Title: Triglycerides and cholesteryl esters in pooled visceral white adipose tissue from lean humans

Abdominal visceral fat from lean adults (BMI below 25) was pooled to represent this depot. Lipids were extracted with the Folch method and most of the triacylglycerol was removed by ethanol/hexane partitioning. The remaining nonpolar lipids were then profiled by C30 reversed-phase liquid chromatography and Orbitrap mass spectrometry. Visceral fat surrounds the abdominal organs and is metabolically distinct from fat under the skin.

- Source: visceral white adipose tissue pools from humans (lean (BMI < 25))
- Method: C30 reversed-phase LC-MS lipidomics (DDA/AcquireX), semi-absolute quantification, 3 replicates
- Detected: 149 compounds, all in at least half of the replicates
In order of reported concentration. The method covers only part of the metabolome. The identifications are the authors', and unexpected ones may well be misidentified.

TG 52:2; TG 54:4; TG 48:1; TG 54:3; TG 16:0_16:0_18:2; TG 50:3; TG 50:1; TG 46:0; TG 50:2; TG 52:4; TG 52:3; TG 46:1; TG 48:2; TG 54:5; TG 16:0_16:0_16:2; TG 16:0_16:0_20:4; TG 53:2; TG 56:2; TG 51:2; TG 56:5; TG 56:4.
TG 48:3; TG 46:2; TG 56:6; TG 56:3; TG 18:0_18:0_18:2; TG 50:4; TG 44:1; TG 52:5; TG 51:3; TG 53:3; TG 58:3; TG 47:0; TG 51:1; CE 20:4; TG 16:0_20:0_20:3; TG 56:7; TG 49:2; TG 16:1_18:1_20:4; TG 16:0_18:0_22:4; TG 15:1_16:0_16:0; TG 58:6.
TG 49:0; TG 55:3; TG 58:4; TG 12:0_15:0_18:0; TG 58:5; TG 44:2; TG 53:4; TG 40:0; TG 42:1; TG 16:0_16:1_17:1; CE 18:2; TG 51:0; TG 49:1; TG 54:6; TG 46:3; TG 18:0_18:2_22:5; TG 53:1; TG 48:4; TG 14:0_16:0_17:0; TG 48:0; TG 14:0_16:0_22:5.
TG 47:2; TG 49:3; TG 45:1; TG 58:9; TG 55:4; TG 45:0; TG 50:5; TG 16:0_18:1_18:1; TG 58:8; TG 50:0; TG 16:0_18:1_20:5; TG 47:1; TG 52:6; TG 14:0_15:0_17:0; TG 54:7; TG 56:8; TG 60:4; TG 40:1; TG 55:1; TG 57:2; TG 51:4.
TG 42:2; TG 52:1; TG 16:0_18:0_19:0; TG 53:0; TG 55:2; TG 53:5; TG 43:0; CE 20:3; TG 15:0_16:0_20:4; CE 22:6; TG 44:3; TG 18:2_19:0_20:1; TG 45:2; CE 22:4; TG 58:7; TG 43:1; TG 52:0; TG 36:0; TG 44:0; TG 47:3; TG 54:8.
CE 18:1; TG 46:4; TG 48:5; CE 22:5; TG 17:0_18:0_20:1; TG 58:10; TG 55:6; TG 60:8; TG 55:5; TG 54:2; TG 36:1; TG 54:1; TG 41:0; TG 57:6; TG 60:5; TG 14:0_16:0_16:1; TG 49:4; TG 52:7; TG 16:0_18:3_22:6; TG 50:6; TG 42:0.
TG 51:5; TG 41:1; TG 60:9; TG 60:7; TG 38:1; TG 16:1_16:1_22:6; TG 14:0_16:0_18:4; TG 15:0_16:0_17:0; TG 56:9; TG 53:6; TG 44:4; TG 15:0_18:1_22:6; TG 15:0_17:0_18:1; TG 60:10; TG 14:0_14:0_20:5; TG 12:0_18:3_18:3; TG 14:1_18:2_18:3; TG 57:3; TG 18:1_20:5_22:6; TG 60:11; TG 57:4.
TG 14:1_17:0_18:1; TG 14:0_16:0_17:1: seen in 2 of 3.

Long-chain triacylglycerols with 46 to 56 carbons and few double bonds rank highest, including TG 52:2, TG 54:4 and TG 48:1. Cholesteryl esters such as CE 20:4 and CE 18:2 are present at lower levels. Triacylglycerol was partly depleted before measurement, so the balance between lipid classes is not that of the native tissue. The replicates are repeat measurements of one pool from a few lean donors, not separate individuals.